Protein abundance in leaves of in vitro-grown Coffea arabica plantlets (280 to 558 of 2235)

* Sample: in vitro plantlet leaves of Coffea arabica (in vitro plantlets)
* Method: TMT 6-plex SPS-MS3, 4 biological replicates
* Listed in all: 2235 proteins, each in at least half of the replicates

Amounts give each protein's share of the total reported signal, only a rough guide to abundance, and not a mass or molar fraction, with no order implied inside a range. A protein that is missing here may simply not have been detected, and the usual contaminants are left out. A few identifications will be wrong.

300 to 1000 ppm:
At5g65350 (Histone H3-like 5) from Arabidopsis thaliana; CDO96855 (Probable complex I intermediate-associated protein 30); CDO96924 (Proteasome subunit alpha type-7); CDO96949 (Triosephosphate isomerase, chloroplastic); CDO97061; CDO97159 (Probable carboxylesterase 7); CDO97205 (Uncharacterized protein At4g06744); CDO97223; CDO97236 (Alpha-L-fucosidase 2); CDO97326 (Pathogenesis-related leaf protein 4).
CDO97336; CDO97342; CDO97479 (Beta-xylosidase/alpha-L-arabinofuranosidase 2); CDO97534 (Probable plastid-lipid-associated protein 4, chloroplastic); CDO97545 (Ankyrin repeat domain-containing protein 2B); CDO97659; CDO97778 (26S proteasome regulatory subunit 7 homolog A); CDO97787; CDO97885 (Dihydrolipoyllysine-residue acetyltransferase component 3 of pyruvate dehydrogenase complex, mitochondrial); CDO98021 (Protein CURVATURE THYLAKOID 1C, chloroplastic).
CDO98027; CDO98085 (Aromatic aminotransferase ISS1); CDO98106; CDO98184; CDO98221 (40S ribosomal protein S12); CDO98271; CDO98285 (Calnexin homolog); CDO98316; CDO98394 (T-complex protein 1 subunit delta); CDO98499 (Calcium sensing receptor, chloroplastic).
CDO98607; CDO98629 (Sphingosine-1-phosphate lyase); CDO98745 (Galactokinase); CDO98799 (Importin subunit alpha-1b); CDO98924 (Acyl carrier protein 1, chloroplastic); CDO98982; CDO99014; CDO99039 (Linoleate 9S-lipoxygenase 5); CDO99096 (40S ribosomal protein S3a); CDO99132 (GDP-mannose 3,5-epimerase).
CDO99172; CDO99259 (Plastid-lipid-associated protein 6, chloroplastic); CDO99322 (3-isopropylmalate dehydratase large subunit, chloroplastic); CDO99454 (26S proteasome non-ATPase regulatory subunit 1 homolog A); CDO99572 (Clathrin light chain 1); CDO99576 (Proline iminopeptidase); CDO99712 (Thiamine thiazole synthase 2, chloroplastic); CDO99844 (Pyruvate kinase 1, cytosolic); CDO99943 (Cytosolic sulfotransferase 6); CDP00050.
CDP00056; CDP00234 (Pyruvate dehydrogenase E1 component subunit alpha, mitochondrial); CDP00263; CDP00311 (40S ribosomal protein S9-2); CDP00375 (26S proteasome non-ATPase regulatory subunit 11 homolog); CDP00490; CDP00783; CDP01027 (Probable beta-D-xylosidase 7); CDP01104 (Thylakoid lumenal 29 kDa protein, chloroplastic); CDP01129.
CDP01333 (Patatin-like protein 2); CDP01335 (Patatin-like protein 2); CDP01616; CDP01652; CDP02099 (50S ribosomal protein L12, chloroplastic); CDP02149; CDP02195 (Hypersensitive-induced response protein 1); CDP02290 (Probable mitochondrial-processing peptidase subunit beta, mitochondrial); CDP02303 (Chaperone protein ClpB3, chloroplastic); CDP02435.
CDP02570 (Subtilisin-like protease SBT1.7); CDP02651 (Probable xyloglucan endotransglucosylase/hydrolase protein 6); CDP02690 (Serine hydroxymethyltransferase, mitochondrial); CDP02997 (Plasma membrane ATPase 2); CDP03242 (Arginine--tRNA ligase, chloroplastic/mitochondrial); CDP03297; CDP03518; CDP03530; CDP03634 (Ribosome-recycling factor, chloroplastic); CDP03668 (Chlorophyllase-1).
CDP03681 (2-methyl-6-phytyl-1,4-hydroquinone methyltransferase, chloroplastic); CDP03694; CDP03787; CDP03810; CDP03836; CDP03876 (60S ribosomal protein L13a-3); CDP03928 (NADPH-dependent alkenal/one oxidoreductase, chloroplastic); CDP03935 (Peptidyl-prolyl cis-trans isomerase FKBP62); CDP03948 (Cysteine-rich repeat secretory protein 55); CDP04007 (Glyoxylate/succinic semialdehyde reductase 1).
CDP04033 (60S ribosomal protein L10); CDP04036; CDP04041 (Probable glutathione S-transferase parA); CDP04086 (Apyrase); CDP04123; CDP04181 (Probable membrane-associated 30 kDa protein, chloroplastic); CDP04477 (Fumarylacetoacetase); CDP04491 (Inositol monophosphatase 3); CDP04798 (Allergen Act d 3); CDP04931 (TOM1-like protein 1).
CDP04951 (Late embryogenesis abundant protein At5g17165); CDP05039; CDP05129; CDP05184; CDP05207 (Transmembrane ascorbate ferrireductase 1); CDP05208 (Remorin); CDP05305; CDP05326; CDP05390; CDP05641 (Photosystem I reaction center subunit psaK, chloroplastic).
CDP05663 (CSC1-like protein ERD4); CDP05756; CDP05811 (Probable histone H2A.1); CDP05823 (60S ribosomal protein L8); CDP05852 (Chlorophyll a-b binding protein of LHCII type III, chloroplastic); CDP05912 (3-deoxy-manno-octulosonate cytidylyltransferase, mitochondrial); CDP05917 (Vesicle-fusing ATPase); CDP06113 (Probable glutathione S-transferase MSR-1); CDP06325 (60S ribosomal protein L4-1); CDP06726.
CDP06727 (Syntaxin-71); CDP06763; CDP06782 (S-adenosylmethionine synthase 3); CDP06817 (Probable prefoldin subunit 4); CDP07025; CDP07111 (Aquaporin PIP2-2); CDP07116 (4-hydroxy-3-methylbut-2-en-1-yl diphosphate synthase (ferredoxin), chloroplastic); CDP07265 (Dolichyl-diphosphooligosaccharide--protein glycosyltransferase subunit 1A); CDP07294 (1,4-alpha-glucan-branching enzyme 1, chloroplastic/amyloplastic); CDP07317 (Dehydrin ERD14).
CDP07321 (L-ascorbate oxidase homolog); CDP07609 (Serpin-ZX); CDP07633; CDP07738 (60S ribosomal protein L31); CDP07788 (Carotenoid 9,10(9',10')-cleavage dioxygenase 1); CDP07798 (Ferredoxin-thioredoxin reductase, variable chain); CDP08336; CDP08361; CDP08699 (Rhodanese-like domain-containing protein 4, chloroplastic); CDP08970 (Chitinase 2).
CDP08974 (Calcium-transporting ATPase 4, endoplasmic reticulum-type); CDP09032 (Osmotin-like protein); CDP09100 (D-xylose-proton symporter-like 3, chloroplastic); CDP09141; CDP09190 (Peptidyl-prolyl cis-trans isomerase CYP18-3); CDP09382; CDP09424 (Nucleoside diphosphate kinase B); CDP09630 (Bifunctional protein FolD 2); CDP09667 (Protein argonaute 14); CDP09698 (Elongation factor 1-beta 2).
CDP09730 (Alcohol dehydrogenase-like 7); CDP09776; CDP09865; CDP10068; CDP10104 (Polygalacturonase inhibitor); CDP10137 (Probable plastid-lipid-associated protein 13, chloroplastic); CDP10202; CDP10227 (Eukaryotic translation initiation factor 5A-4); CDP10280 (Probable aldo-keto reductase 2); CDP10299.
CDP10365; CDP10447 (Zinc finger BED domain-containing protein RICESLEEPER 4); CDP10604 (Coatomer subunit beta-1); CDP10720; CDP10817; CDP10829 (Endochitinase EP3); CDP10880 (Basic endochitinase); CDP10985; CDP11110 (Probable ribose-5-phosphate isomerase 3, chloroplastic); CDP11182 (Serine hydroxymethyltransferase 4).
CDP11278 (T-complex protein 1 subunit gamma); CDP11359 (Aspartyl protease family protein At5g10770); CDP11390 (Fructose-1,6-bisphosphatase, cytosolic); CDP11462 (Probable glutathione S-transferase); CDP11494 (Universal stress protein A-like protein); CDP11674 (Uncharacterized protein At1g32220, chloroplastic); CDP11724 (Phosphoribulokinase, chloroplastic); CDP12035 (Probable aquaporin PIP1-2); CDP12153 (Long chain acyl-CoA synthetase 4); CDP12166 (UDP-glucose 4-epimerase GEPI48).
CDP12299; CDP12640 (Probable caffeine synthase 4); CDP12854 (26S proteasome non-ATPase regulatory subunit 12 homolog A); CDP13019 (3-O-acetylpapaveroxine carboxylesterase CXE2); CDP13168 (Probable nucleoredoxin 1); CDP13268 (T-complex protein 1 subunit epsilon); CDP13307 (3-oxoacyl-[acyl-carrier-protein] reductase, chloroplastic); CDP13449 (Omega-amidase, chloroplastic); CDP13555 (Succinate-semialdehyde dehydrogenase, mitochondrial); CDP13576 (Phosphoglycerate kinase, cytosolic).
CDP13618 (Photosystem II 10 kDa polypeptide, chloroplastic); CDP13794; CDP13862 (Superoxide dismutase); CDP13915 (Superoxide dismutase); CDP13926 (Uroporphyrinogen decarboxylase 2, chloroplastic); CDP14165 (S-formylglutathione hydrolase); CDP14179 (Glucan endo-1,3-beta-glucosidase, acidic isoform PR-Q'); CDP14199; CDP14320 (Glutamate dehydrogenase B); CDP14327.
CDP14343 (Magnesium-protoporphyrin IX monomethyl ester [oxidative] cyclase 2, chloroplastic); CDP14345 (Proteasome subunit alpha type-3); CDP14387 (60S ribosomal protein L7-4); CDP14400 (Succinate--CoA ligase); CDP14508; CDP14555 (SKP1-like protein 1A); CDP14743 (Photosystem II repair protein PSB27-H1, chloroplastic); CDP14814 (ADP,ATP carrier protein 3, mitochondrial); CDP14844 (Probable aldehyde dehydrogenase); CDP14886 (Cytochrome c1-1, heme protein, mitochondrial).
CDP14952 (ATP-dependent Clp protease proteolytic subunit 4, chloroplastic); CDP15036 (26S proteasome non-ATPase regulatory subunit 6 homolog); CDP15072 (CBBY-like protein); CDP15074; CDP15100; CDP15136; CDP15251 (PsbP-like protein 1, chloroplastic); CDP15323 (Peptidyl-prolyl cis-trans isomerase FKBP16-4, chloroplastic); CDP15378 (1,4-alpha-glucan-branching enzyme 1, chloroplastic/amyloplastic); CDP15924.
CDP15935; CDP15947 (Peroxidase 4); CDP16026 (Cytochrome P450 97B2, chloroplastic); CDP16027 (Gamma aminobutyrate transaminase 3, chloroplastic); CDP16182 (Bark storage protein A); CDP16888; CDP16891; CDP16992; CDP17000 (Proteasome subunit alpha type-2-B); CDP17016 (Nitrogen regulatory protein P-II homolog).
CDP17063 (ATP-dependent Clp protease proteolytic subunit 5, chloroplastic); CDP17070 (Calvin cycle protein CP12-2, chloroplastic); CDP17108 (Sucrose synthase 2); CDP17284 (Aspartyl protease AED3); CDP17295 (Obg-like ATPase 1); CDP17898 (60S ribosomal protein L5); CDP18230; CDP18240 (Calreticulin); CDP18455; CDP18531 (40S ribosomal protein S2-2).
CDP18734; CDP18776 (Protein transport protein SEC31 homolog A); CDP18792 (Aspartate aminotransferase, chloroplastic); CDP18857 (Aspartyl protease family protein At5g10770); CDP18860 (Carbamoyl-phosphate synthase large chain, chloroplastic); CDP19061 (Acyl-CoA-binding protein); CDP19233 (Heat shock protein 90-6, mitochondrial); CDP19296 (Pre-mRNA-processing-splicing factor 8A); CDP19374 (Ribulose-phosphate 3-epimerase, chloroplastic); CDP19409 (Ricin B-like lectin R40G3).
CDP19696 (40S ribosomal protein S7); CDP19703 (Pathogenesis-related protein P2); CDP19815; CDP19832 (60S ribosomal protein L12); CDP19840 (Trans-resveratrol di-O-methyltransferase); CDP19955; CDP20135; CDP20181 (UDP-arabinopyranose mutase 3); CDP20257 (Thioredoxin X, chloroplastic); CDP20278.
CDP20306 (Eukaryotic translation initiation factor 3 subunit I); CDP20574 (Protein REDOX 2); CDP20990; CDP21021 (Phenylcoumaran benzylic ether reductase Pyrc5); CDP21265 (RGG repeats nuclear RNA binding protein A); CDP21429 (Kirola); CDP21564 (Aquaporin PIP2-7); CDP21817; CDP21922 (3-isopropylmalate dehydrogenase, chloroplastic); CDP22149 (Glycine-rich RNA-binding protein GRP1A).
P04464 (Calmodulin) from Triticum aestivum; petD (Cytochrome b6-f complex subunit 4) from Nymphaea alba; psbE (Cytochrome b559 subunit alpha) from Oenothera berteroana; psbH (Photosystem II reaction center protein H) from Coffea arabica; rbcL (Ribulose bisphosphate carboxylase large chain) from Eriodictyon californicum; rpl14 (Large ribosomal subunit protein uL14c) from Coffea arabica; RPL24 (Large ribosomal subunit protein eL24) from Prunus avium; rps3 (Small ribosomal subunit protein uS3c) from Coffea arabica; UPTG (Probable UDP-arabinopyranose mutase 1) from Zea mays.